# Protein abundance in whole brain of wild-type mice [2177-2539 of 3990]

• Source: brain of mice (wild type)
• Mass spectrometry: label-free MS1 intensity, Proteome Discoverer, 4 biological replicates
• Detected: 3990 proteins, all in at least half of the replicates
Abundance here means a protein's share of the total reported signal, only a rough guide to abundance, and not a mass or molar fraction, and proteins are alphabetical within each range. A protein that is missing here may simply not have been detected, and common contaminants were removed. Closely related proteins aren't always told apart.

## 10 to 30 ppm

| gene name | accession | description |
| --- | --- | --- |
| Abca5 | Q8K448 | Cholesterol transporter ABCA5 |
| Abcb8 | Q9CXJ4 | Mitochondrial potassium channel ATP-binding subunit |
| Abce1 | P61222 | ATP-binding cassette sub-family E member 1 |
| Abhd10 | Q6PE15 | Palmitoyl-protein thioesterase ABHD10, mitochondrial |
| Abhd11 | Q8K4F5 | sn-1-specific diacylglycerol lipase ABHD11 |
| Acads | Q07417 | Short-chain specific acyl-CoA dehydrogenase, mitochondrial |
| Acbd3 | Q8BMP6 | Golgi resident protein GCP60 |
| Acbd6 | Q9D061 | Acyl-CoA-binding domain-containing protein 6 |
| Ache | P21836 | Acetylcholinesterase |
| Acot6 | Q32Q92 | Acyl-coenzyme A thioesterase 6 |
| Acss1 | Q99NB1 | Acetyl-coenzyme A synthetase 2-like, mitochondrial |
| Acss2 | Q9QXG4 | Acetyl-coenzyme A synthetase, cytoplasmic |
| Actbl2 | Q8BFZ3 | Beta-actin-like protein 2 |
| Ado | Q6PDY2 | 2-aminoethanethiol dioxygenase |
| Agpat1 | O35083 | 1-acyl-sn-glycerol-3-phosphate acyltransferase alpha |
| Agpat4 | Q8K4X7 | 1-acyl-sn-glycerol-3-phosphate acyltransferase delta |
| Agrn | A2ASQ1 | Agrin |
| Ahi1 | Q8K3E5 | Jouberin |
| Ajm1 | A2AJA9 | Apical junction component 1 homolog |
| Aldh3a2 | P47740 | Aldehyde dehydrogenase family 3 member A2 |
| Apbb1 | Q9QXJ1 | Amyloid beta precursor protein binding family B member 1 |
| Araf | P04627 | Serine/threonine-protein kinase A-Raf |
| Arhgdib | Q61599 | Rho GDP-dissociation inhibitor 2 |
| Arhgef33 | Q8BW86 | Rho guanine nucleotide exchange factor 33 |
| Arl6 | O88848 | ADP-ribosylation factor-like protein 6 |
| Armc10 | Q9D0L7 | Armadillo repeat-containing protein 10 |
| Asah1 | Q9WV54 | Acid ceramidase |
| Asl | Q91YI0 | Argininosuccinate lyase |
| Asns | Q61024 | Asparagine synthetase [glutamine-hydrolyzing] |
| Asph | Q8BSY0 | Aspartyl/asparaginyl beta-hydroxylase |
| Ate1 | Q9Z2A5 | Arginyl-tRNA--protein transferase 1 |
| Atl2 | Q6PA06 | Atlastin-2 |
| Atp13a1 | Q9EPE9 | Endoplasmic reticulum transmembrane helix translocase |
| Atp9a | O70228 | Probable phospholipid-transporting ATPase IIA |
| Atxn2 | O70305 | Ataxin-2 |
| Atxn2l | Q7TQH0 | Ataxin-2-like protein |
| Bax | Q07813 | Apoptosis regulator BAX |
| Bclaf1 | Q8K019 | Bcl-2-associated transcription factor 1 |
| Bles03 | Q8VD62 | UPF0696 protein C11orf68 homolog |
| Bri3bp | Q8BXV2 | BRI3-binding protein |
| Brox | Q8K2Q7 | BRO1 domain-containing protein BROX |
| C1qb | P14106 | Complement C1q subcomponent subunit B |
| C3 | P01027 | Complement C3 |
| Ca14 | Q9WVT6 | Carbonic anhydrase 14 |
| Cacna1a | P97445 | Voltage-dependent P/Q-type calcium channel subunit alpha-1A |
| Calcoco1 | Q8CGU1 | Calcium-binding and coiled-coil domain-containing protein 1 |
| Camk2n1 | Q6QWF9 | Calcium/calmodulin-dependent protein kinase II inhibitor 1 |
| Carhsp1 | Q9CR86 | Calcium-regulated heat stable protein 1 |
| Carmil2 | Q3V3V9 | Capping protein, Arp2/3 and myosin-I linker protein 2 |
| Ccdc177 | Q3UHB8 | Coiled-coil domain-containing protein 177 |
| Ccdc6 | D3YZP9 | Coiled-coil domain-containing protein 6 |
| Cdc42bpa | Q3UU96 | Serine/threonine-protein kinase MRCK alpha |
| Cdc5l | Q6A068 | Cell division cycle 5-like protein |
| Cdkn1b | P46414 | Cyclin-dependent kinase inhibitor 1B |
| Ces1c | P23953 | Carboxylesterase 1C |
| Cetn2 | Q9R1K9 | Centrin-2 |
| Cfap36 | Q8C6E0 | Cilia- and flagella-associated protein 36 |
| Chmp5 | Q9D7S9 | Charged multivesicular body protein 5 |
| Chn1 | Q91V57 | N-chimaerin |
| Cirbp | P60824 | Cold-inducible RNA-binding protein |
| Cisd2 | Q9CQB5 | CDGSH iron-sulfur domain-containing protein 2 |
| Clic1 | Q9Z1Q5 | Chloride intracellular channel protein 1 |
| Clptm1 | Q8VBZ3 | Putative lipid scramblase CLPTM1 |
| Clstn1 | Q9EPL2 | Calsyntenin-1 |
| Cnn3 | Q9DAW9 | Calponin-3 |
| Cnot1 | Q6ZQ08 | CCR4-NOT transcription complex subunit 1 |
| Coa7 | Q921H9 | Cytochrome c oxidase assembly factor 7 |
| Col1a1 | P11087 | Collagen alpha-1(I) chain |
| Col4a1 | P02463 | Collagen alpha-1(IV) chain |
| Col6a1 | Q04857 | Collagen alpha-1(VI) chain |
| Commd9 | Q8K2Q0 | COMM domain-containing protein 9 |
| Cope | O89079 | Coatomer subunit epsilon |
| Copg2 | Q9QXK3 | Coatomer subunit gamma-2 |
| Cpne1 | Q8C166 | Copine-1 |
| Cpne4 | Q8BLR2 | Copine-4 |
| Cpt1a | P97742 | Carnitine O-palmitoyltransferase 1, liver isoform |
| Creld1 | Q91XD7 | Protein disulfide isomerase Creld1 |
| Cryzl1 | Q921W4 | Quinone oxidoreductase-like protein 1 |
| Cryzl2 | Q3UNZ8 | Quinone oxidoreductase-like protein 2 |
| Csnk1e | Q9JMK2 | Casein kinase I isoform epsilon |
| Csnk2a2 | O54833 | Casein kinase II subunit alpha' |
| Cuta | Q9CQ89 | Protein CutA |
| Cyb5r1 | Q9DB73 | NADH-cytochrome b5 reductase 1 |
| Cyth2 | P63034 | Cytohesin-2 |
| Czib | Q8BHG2 | CXXC motif containing zinc binding protein |
| Ddc | O88533 | Aromatic-L-amino-acid decarboxylase |
| Ddx42 | Q810A7 | ATP-dependent RNA helicase DDX42 |
| Dek | Q7TNV0 | Protein DEK |
| Dguok | Q9QX60 | Deoxyguanosine kinase, mitochondrial |
| Dhrs4 | Q99LB2 | Dehydrogenase/reductase SDR family member 4 |
| Dhrs7b | Q99J47 | Dehydrogenase/reductase SDR family member 7B |
| Dip2a | Q8BWT5 | Disco-interacting protein 2 homolog A |
| Dmd | P11531 | Dystrophin |
| Dnajb6 | O54946 | DnaJ homolog subfamily B member 6 |
| Dnm2 | P39054 | Dynamin-2 |
| Dock9 | Q8BIK4 | Dedicator of cytokinesis protein 9 |
| Ebp | P70245 | 3-beta-hydroxysteroid-Delta(8),Delta(7)-isomerase |
| Eci2 | Q9WUR2 | Enoyl-CoA delta isomerase 2 |
| Edc4 | Q3UJB9 | Enhancer of mRNA-decapping protein 4 |
| Efl1 | Q8C0D5 | Elongation factor-like GTPase 1 |
| Eif1ax | Q8BMJ3 | Eukaryotic translation initiation factor 1A, X-chromosomal |
| Eif3d | O70194 | Eukaryotic translation initiation factor 3 subunit D |
| Eif3f | Q9DCH4 | Eukaryotic translation initiation factor 3 subunit F |
| Eif3m | Q99JX4 | Eukaryotic translation initiation factor 3 subunit M |
| Eif4g2 | Q62448 | Eukaryotic translation initiation factor 4 gamma 2 |
| Elfn2 | Q68FM6 | Protein phosphatase 1 regulatory subunit 29 |
| Elmo1 | Q8BPU7 | Engulfment and cell motility protein 1 |
| Elp1 | Q7TT37 | Elongator complex protein 1 |
| Emc7 | Q9EP72 | Endoplasmic reticulum membrane protein complex subunit 7 |
| Emc8 | O70378 | ER membrane protein complex subunit 8 |
| Emd | O08579 | Emerin |
| Eml2 | Q7TNG5 | Echinoderm microtubule-associated protein-like 2 |
| Enah | Q03173 | Protein enabled homolog |
| Ergic1 | Q9DC16 | Endoplasmic reticulum-Golgi intermediate compartment protein 1 |
| Etf1 | Q8BWY3 | Eukaryotic peptide chain release factor subunit 1 |
| Exoc1 | Q8R3S6 | Exocyst complex component 1 |
| Exoc5 | Q3TPX4 | Exocyst complex component 5 |
| Exoc6b | A6H5Z3 | Exocyst complex component 6B |
| Exoc7 | O35250 | Exocyst complex component 7 |
| Faah | O08914 | Fatty-acid amide hydrolase 1 |
| Fah | P35505 | Fumarylacetoacetase |
| Fahd1 | Q8R0F8 | Oxaloacetate tautomerase FAHD1, mitochondrial |
| Faim2 | Q8K097 | Protein lifeguard 2 |
| Fam120c | Q8C3F2 | Constitutive coactivator of PPAR-gamma-like protein 2 |
| Fam131b | Q3TY60 | Protein FAM131B |
| Fam177a1 | Q8BR63 | Protein FAM177A1 |
| Fgf12 | P61329 | Fibroblast growth factor 12 |
| Fhip1b | Q3U2I3 | FHF complex subunit HOOK-interacting protein 1B |
| Fkbp15 | Q6P9Q6 | FK506-binding protein 15 |
| Fmnl1 | Q9JL26 | Formin-like protein 1 |
| Fnta | Q61239 | Protein farnesyltransferase/geranylgeranyltransferase type-1 subunit alpha |
| Frrs1l | B1AXV0 | DOMON domain-containing protein FRRS1L |
| Ftl1 | P29391 | Ferritin light chain 1 |
| Fyn | P39688 | Tyrosine-protein kinase Fyn |
| G3bp1 | P97855 | Ras GTPase-activating protein-binding protein 1 |
| Gabrb1 | P50571 | Gamma-aminobutyric acid receptor subunit beta-1 |
| Gabrg2 | P22723 | Gamma-aminobutyric acid receptor subunit gamma-2 |
| Gak | Q99KY4 | Cyclin-G-associated kinase |
| Galk1 | Q9R0N0 | Galactokinase |
| Gcat | O88986 | 2-amino-3-ketobutyrate coenzyme A ligase, mitochondrial |
| Gcdh | Q60759 | Glutaryl-CoA dehydrogenase, mitochondrial |
| Gclm | O09172 | Glutamate--cysteine ligase regulatory subunit |
| Gfpt1 | P47856 | Glutamine--fructose-6-phosphate aminotransferase [isomerizing] 1 |
| Gga1 | Q8R0H9 | ADP-ribosylation factor-binding protein GGA1 |
| Gjc3 | Q921C1 | Gap junction gamma-3 protein |
| Glrx5 | Q80Y14 | Glutaredoxin-related protein 5, mitochondrial |
| Gng13 | Q9JMF3 | Guanine nucleotide-binding protein G(I)/G(S)/G(O) subunit gamma-13 |
| Gnpda1 | O88958 | Glucosamine-6-phosphate deaminase 1 |
| Gnpda2 | Q9CRC9 | Glucosamine-6-phosphate deaminase 2 |
| Golga3 | P55937 | Golgin subfamily A member 3 |
| Gpsm1 | Q6IR34 | G-protein-signaling modulator 1 |
| Grcc10 | O35127 | Protein C10 |
| Grin2a | P35436 | Glutamate receptor ionotropic, NMDA 2A |
| Grm4 | Q68EF4 | Metabotropic glutamate receptor 4 |
| Grm7 | Q68ED2 | Metabotropic glutamate receptor 7 |
| Gss | P51855 | Glutathione synthetase |
| Gstm7 | Q80W21 | Glutathione S-transferase Mu 7 |
| Gucy1a1 | Q9ERL9 | Guanylate cyclase soluble subunit alpha-1 |
| Gyg1 | Q9R062 | Glycogenin-1 |
| Hadh | Q61425 | Hydroxyacyl-coenzyme A dehydrogenase, mitochondrial |
| Hapln4 | Q80WM4 | Hyaluronan and proteoglycan link protein 4 |
| Hcn2 | O88703 | Potassium/sodium hyperpolarization-activated cyclic nucleotide-gated channel 2 |
| Hectd3 | Q3U487 | E3 ubiquitin-protein ligase HECTD3 |
| Hmga1 | P17095 | High mobility group protein HMG-I/HMG-Y |
| Hnrnph2 | P70333 | Heterogeneous nuclear ribonucleoprotein H2 |
| Hnrnpul1 | Q8VDM6 | Heterogeneous nuclear ribonucleoprotein U-like protein 1 |
| Hsdl1 | Q8BTX9 | Inactive hydroxysteroid dehydrogenase-like protein 1 |
| Htra2 | Q9JIY5 | Serine protease HTRA2, mitochondrial |
| Igsf21 | Q7TNR6 | Immunoglobulin superfamily member 21 |
| Isca1 | Q9D924 | Iron-sulfur cluster assembly 1 homolog, mitochondrial |
| Isca2 | Q9DCB8 | Iron-sulfur cluster assembly 2 homolog, mitochondrial |
| Itm2b | O89051 | Integral membrane protein 2B |
| Itm2c | Q91VK4 | Integral membrane protein 2C |
| Jam3 | Q9D8B7 | Junctional adhesion molecule C |
| Jpt1 | P97825 | Jupiter microtubule associated homolog 1 |
| Kifap3 | P70188 | Kinesin-associated protein 3 |
| Lamp2 | P17047 | Lysosome-associated membrane glycoprotein 2 |
| Lamtor1 | Q9CQ22 | Ragulator complex protein LAMTOR1 |
| Letmd1 | Q924L1 | LETM1 domain-containing protein 1 |
| Lnpep | Q8C129 | Leucyl-cystinyl aminopeptidase |
| Lsm2 | O35900 | U6 snRNA-associated Sm-like protein LSm2 |
| Lsm4 | Q9QXA5 | U6 snRNA-associated Sm-like protein LSm4 |
| Lsm7 | Q9CQQ8 | U6 snRNA-associated Sm-like protein LSm7 |
| Lsm8 | Q6ZWM4 | U6 snRNA-associated Sm-like protein LSm8 |
| Lzic | Q8K3C3 | Protein LZIC |
| Magi1 | Q6RHR9 | Membrane-associated guanylate kinase, WW and PDZ domain-containing protein 1 |
| Manf | Q9CXI5 | Mesencephalic astrocyte-derived neurotrophic factor |
| Map2k6 | P70236 | Dual specificity mitogen-activated protein kinase kinase 6 |
| Map3k5 | O35099 | Mitogen-activated protein kinase kinase kinase 5 |
| Map7d1 | A2AJI0 | MAP7 domain-containing protein 1 |
| Mcee | Q9D1I5 | Methylmalonyl-CoA epimerase, mitochondrial |
| Mcrip1 | Q3UGS4 | Mapk-regulated corepressor-interacting protein 1 |
| Mfsd6 | Q8CBH5 | Major facilitator superfamily domain-containing protein 6 |
| Mia3 | Q8BI84 | Transport and Golgi organization protein 1 homolog |
| Micos10 | Q7TNS2 | MICOS complex subunit Mic10 |
| Micos13 | Q8R404 | MICOS complex subunit MIC13 |
| Mlc1 | Q8VHK5 | Membrane protein MLC1 |
| Mlf2 | Q99KX1 | Myeloid leukemia factor 2 |
| Mprip | P97434 | Myosin phosphatase Rho-interacting protein |
| Mrps22 | Q9CXW2 | Small ribosomal subunit protein mS22 |
| Mrtfb | P59759 | Myocardin-related transcription factor B |
| Msi2 | Q920Q6 | RNA-binding protein Musashi homolog 2 |
| Msra | Q9D6Y7 | Mitochondrial peptide methionine sulfoxide reductase |
| Mtch1 | Q791T5 | Mitochondrial carrier homolog 1 |
| Mtnd1 | P03888 | NADH-ubiquinone oxidoreductase chain 1 |
| Myg1 | Q9JK81 | MYG1 exonuclease |
| Nck1 | Q99M51 | SH2/SH3 adapter protein Nck1 |
| Nectin1 | Q9JKF6 | Nectin-1 |
| Nedd4l | Q8CFI0 | E3 ubiquitin-protein ligase NEDD4-like |
| Nfu1 | Q9QZ23 | NFU1 iron-sulfur cluster scaffold homolog, mitochondrial |
| Nid1 | P10493 | Nidogen-1 |
| Nmral1 | Q8K2T1 | NmrA-like family domain-containing protein 1 |
| Nploc4 | P60670 | Nuclear protein localization protein 4 homolog |
| Nrbp1 | Q99J45 | Nuclear receptor-binding protein |
| Nt5c3a | Q9D020 | Cytosolic 5'-nucleotidase 3A |
| Nudcd3 | Q8R1N4 | NudC domain-containing protein 3 |
| Nudt5 | Q9JKX6 | ADP-sugar pyrophosphatase |
| Numa1 | E9Q7G0 | Nuclear mitotic apparatus protein 1 |
| Nup54 | Q8BTS4 | Nuclear pore complex protein Nup54 |
| Nup62 | Q63850 | Nuclear pore glycoprotein p62 |
| Nup93 | Q8BJ71 | Nuclear pore complex protein Nup93 |
| Oscp1 | Q8BHW2 | Protein OSCP1 |
| Otud6b | Q8K2H2 | Deubiquitinase OTUD6B |
| Oxsm | Q9D404 | 3-oxoacyl-[acyl-carrier-protein] synthase, mitochondrial |
| Pabpn1 | Q8CCS6 | Polyadenylate-binding protein 2 |
| Paip1 | Q8VE62 | Polyadenylate-binding protein-interacting protein 1 |
| Pam | P97467 | Peptidyl-glycine alpha-amidating monooxygenase |
| Panx2 | Q6IMP4 | Pannexin-2 |
| Patj | Q63ZW7 | InaD-like protein |
| Pcyox1l | Q8C7K6 | Prenylcysteine oxidase 1-like |
| Pdcd6 | P12815 | Programmed cell death protein 6 |
| Pde6d | O55057 | Retinal rod rhodopsin-sensitive cGMP 3',5'-cyclic phosphodiesterase subunit delta |
| Pdxdc1 | Q99K01 | Pyridoxal-dependent decarboxylase domain-containing protein 1 |
| Pef1 | Q8BFY6 | Peflin |
| Pepd | Q11136 | Xaa-Pro dipeptidase |
| Pex14 | Q9R0A0 | Peroxisomal membrane protein PEX14 |
| Pex19 | Q8VCI5 | Peroxisomal biogenesis factor 19 |
| Pitpnm2 | Q6ZPQ6 | Membrane-associated phosphatidylinositol transfer protein 2 |
| Pkp4 | Q68FH0 | Plakophilin-4 |
| Plcg1 | Q62077 | 1-phosphatidylinositol 4,5-bisphosphate phosphodiesterase gamma-1 |
| Pls1 | Q3V0K9 | Plastin-1 |
| Plxnb1 | Q8CJH3 | Plexin-B1 |
| Pmm2 | Q9Z2M7 | Phosphomannomutase 2 |
| Pmpca | Q9DC61 | Mitochondrial-processing peptidase subunit alpha |
| Ppil1 | Q9D0W5 | Peptidyl-prolyl cis-trans isomerase-like 1 |
| Ppp2r5b | Q6PD28 | Serine/threonine-protein phosphatase 2A 56 kDa regulatory subunit beta isoform |
| Ppt1 | O88531 | Palmitoyl-protein thioesterase 1 |
| Prex1 | Q69ZK0 | Phosphatidylinositol 3,4,5-trisphosphate-dependent Rac exchanger 1 protein |
| Prmt8 | Q6PAK3 | Protein arginine N-methyltransferase 8 |
| Prpsap1 | Q9D0M1 | Phosphoribosyl pyrophosphate synthase-associated protein 1 |
| Prxl2b | Q9DB60 | Prostamide/prostaglandin F synthase |
| Psme2 | P97372 | Proteasome activator complex subunit 2 |
| Psme3 | P61290 | Proteasome activator complex subunit 3 |
| Ptgds | O09114 | Prostaglandin-H2 D-isomerase |
| Ptprn2 | P80560 | Receptor-type tyrosine-protein phosphatase N2 |
| Pycr3 | Q9DCC4 | Pyrroline-5-carboxylate reductase 3 |
| Pygl | Q9ET01 | Glycogen phosphorylase, liver form |
| Rab15 | Q8K386 | Ras-related protein Rab-15 |
| Rab22a | P35285 | Ras-related protein Rab-22A |
| Rab39b | Q8BHC1 | Ras-related protein Rab-39B |
| Rab4a | P56371 | Ras-related protein Rab-4A |
| Rab8a | P55258 | Ras-related protein Rab-8A |
| Rad23a | P54726 | UV excision repair protein RAD23 homolog A |
| Ranbp9 | P69566 | Ran-binding protein 9 |
| Rbm14 | Q8C2Q3 | RNA-binding protein 14 |
| Rbm3 | O89086 | RNA-binding protein 3 |
| Rcc2 | Q8BK67 | Protein RCC2 |
| Rdh14 | Q9ERI6 | Retinol dehydrogenase 14 |
| Rell2 | Q8BRJ3 | RELT-like protein 2 |
| Rgs14 | P97492 | Regulator of G-protein signaling 14 |
| Rgs7bp | Q8BQP9 | Regulator of G-protein signaling 7-binding protein |
| Rhot2 | Q8JZN7 | Mitochondrial Rho GTPase 2 |
| Rimoc1 | Q8BR90 | RAB7A-interacting MON1-CCZ1 complex subunit 1 |
| RO60 | O08848 | RNA-binding protein Ro60 |
| Rpl38 | Q9JJI8 | Large ribosomal subunit protein eL38 |
| Rps27l | Q6ZWY3 | Small ribosomal subunit protein eS27-like |
| Rptor | Q8K4Q0 | Regulatory-associated protein of mTOR |
| Sart3 | Q9JLI8 | Spliceosome associated factor 3, U4/U6 recycling protein |
| Sbds | P70122 | Ribosome maturation protein SBDS |
| Scg5 | P12961 | Neuroendocrine protein 7B2 |
| Scyl2 | Q8CFE4 | SCY1-like protein 2 |
| Sdhc | Q9CZB0 | Succinate dehydrogenase cytochrome b560 subunit, mitochondrial |
| Sec61a1 | P61620 | Protein transport protein Sec61 subunit alpha isoform 1 |
| Selenom | Q8VHC3 | Selenoprotein M |
| Serpinh1 | P19324 | Serpin H1 |
| Sh3gl3 | Q62421 | Endophilin-A3 |
| Sh3glb1 | Q9JK48 | Endophilin-B1 |
| Shisa7 | Q8C3Q5 | Protein shisa-7 |
| Slc25a18 | Q9DB41 | Mitochondrial glutamate carrier 2 |
| Slc25a46 | Q9CQS4 | Mitochondrial outer membrane protein SLC25A46 |
| Slc2a13 | Q3UHK1 | Proton myo-inositol cotransporter |
| Slc30a1 | Q60738 | Proton-coupled zinc antiporter SLC30A1 |
| Slc30a9 | Q5IRJ6 | Proton-coupled zinc antiporter SLC30A9, mitochondrial |
| Slc39a10 | Q6P5F6 | Zinc transporter ZIP10 |
| Slc4a1 | P04919 | Band 3 anion transport protein |
| Slc7a14 | Q8BXR1 | Solute carrier family 7 member 14 |
| Slc9a1 | Q61165 | Sodium/hydrogen exchanger 1 |
| Slmap | Q3URD3 | Sarcolemmal membrane-associated protein |
| Smap2 | Q7TN29 | Stromal membrane-associated protein 2 |
| Smpd3 | Q9JJY3 | Sphingomyelin phosphodiesterase 3 |
| Snrpa1 | P57784 | U2 small nuclear ribonucleoprotein A' |
| Snrpb | P27048 | Small nuclear ribonucleoprotein-associated protein B |
| Snrpb2 | Q9CQI7 | U2 small nuclear ribonucleoprotein B'' |
| Snrpf | P62307 | Small nuclear ribonucleoprotein F |
| Snrpg | P62309 | Small nuclear ribonucleoprotein G |
| Snx30 | Q8CE50 | Sorting nexin-30 |
| Son | Q9QX47 | Protein SON |
| Specc1 | Q5SXY1 | Cytospin-B |
| Srp54 | P14576 | Signal recognition particle subunit SRP54 |
| Srp68 | Q8BMA6 | Signal recognition particle subunit SRP68 |
| Srrm2 | Q8BTI8 | Serine/arginine repetitive matrix protein 2 |
| Strip1 | Q8C079 | Striatin-interacting protein 1 |
| Stx16 | Q8BVI5 | Syntaxin-16 |
| Stx6 | Q9JKK1 | Syntaxin-6 |
| Sumo2 | P61957 | Small ubiquitin-related modifier 2 |
| Supt16h | Q920B9 | FACT complex subunit SPT16 |
| Supt5h | O55201 | Transcription elongation factor SPT5 |
| Svip | Q3UZP4 | Small VCP/p97-interacting protein |
| Synj2bp | Q9D6K5 | Synaptojanin-2-binding protein |
| Sypl1 | O09117 | Synaptophysin-like protein 1 |
| Tdrp | Q8C5P7 | Testis development-related protein |
| Tgm2 | P21981 | Protein-glutamine gamma-glutamyltransferase 2 |
| Them6 | Q80ZW2 | Protein THEM6 |
| Thnsl1 | Q8BH55 | Threonine synthase-like 1 |
| Thumpd1 | Q99J36 | THUMP domain-containing protein 1 |
| Tiam2 | Q6ZPF3 | Rho guanine nucleotide exchange factor TIAM2 |
| Timm10b | Q9WV96 | Mitochondrial import inner membrane translocase subunit Tim10 B |
| Timm8b | P62077 | Mitochondrial import inner membrane translocase subunit Tim8 B |
| Tmed2 | Q9R0Q3 | Transmembrane emp24 domain-containing protein 2 |
| Tmem43 | Q9DBS1 | Transmembrane protein 43 |
| Tomm40l | Q9CZR3 | Mitochondrial import receptor subunit TOM40B |
| Tomm6 | Q9CQN3 | Mitochondrial import receptor subunit TOM6 homolog |
| Tp53bp1 | P70399 | TP53-binding protein 1 |
| Tra2b | P62996 | Transformer-2 protein homolog beta |
| Traf3 | Q60803 | TNF receptor-associated factor 3 |
| Trim32 | Q8CH72 | E3 ubiquitin-protein ligase TRIM32 |
| Trim9 | Q8C7M3 | E3 ubiquitin-protein ligase TRIM9 |
| Trmt112 | Q9DCG9 | Multifunctional methyltransferase subunit TRM112-like protein |
| Tsnax | Q9QZE7 | Translin-associated protein X |
| Ttc1 | Q91Z38 | Tetratricopeptide repeat protein 1 |
| Tubg1 | P83887 | Tubulin gamma-1 chain |
| Txnrd2 | Q9JLT4 | Thioredoxin reductase 2, mitochondrial |
| Ubfd1 | Q78JW9 | Ubiquitin domain-containing protein UBFD1 |
| Ubl4a | P21126 | Ubiquitin-like protein 4A |
| Ubxn1 | Q922Y1 | UBX domain-containing protein 1 |
| Ubxn7 | Q6P5G6 | UBX domain-containing protein 7 |
| Ufc1 | Q9CR09 | Ubiquitin-fold modifier-conjugating enzyme 1 |
| Ufm1 | P61961 | Ubiquitin-fold modifier 1 |
| Usp46 | P62069 | Ubiquitin carboxyl-terminal hydrolase 46 |
| Vamp7 | P70280 | Vesicle-associated membrane protein 7 |
| Vcam1 | P29533 | Vascular cell adhesion protein 1 |
| Vps16 | Q920Q4 | Vacuolar protein sorting-associated protein 16 homolog |
| Vps25 | Q9CQ80 | Vacuolar protein-sorting-associated protein 25 |
| Vps28 | Q9D1C8 | Vacuolar protein sorting-associated protein 28 homolog |
| Vps4b | P46467 | Vacuolar protein sorting-associated protein 4B |
| Vwa5a | Q99KC8 | von Willebrand factor A domain-containing protein 5A |
| Vwa8 | Q8CC88 | von Willebrand factor A domain-containing protein 8 |
| Wbp2 | P97765 | WW domain-binding protein 2 |
| Wdr54 | Q9R0D8 | WD repeat-containing protein 54 |
| Wdr77 | Q99J09 | Methylosome protein WDR77 |
| Ythdf2 | Q91YT7 | YTH domain-containing family protein 2 |
| Znf207 | Q9JMD0 | BUB3-interacting and GLEBS motif-containing protein ZNF207 |
| Zranb2 | Q9R020 | Zinc finger Ran-binding domain-containing protein 2 |